Title: Chlorocebus sabaeus DCTD, dCMP deaminase

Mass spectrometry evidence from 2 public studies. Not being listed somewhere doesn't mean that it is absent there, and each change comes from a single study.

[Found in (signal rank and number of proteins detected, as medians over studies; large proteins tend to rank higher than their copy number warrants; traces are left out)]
Vero E6 cells (Chlorocebus sabaeus with Severe acute respiratory syndrome coronavirus 2)  #2000 of 6100 (1 study)
Vero E6 cells  #2500 of 6100 (1 study)
COS-7 cells  #4100 of 7900 (1 study)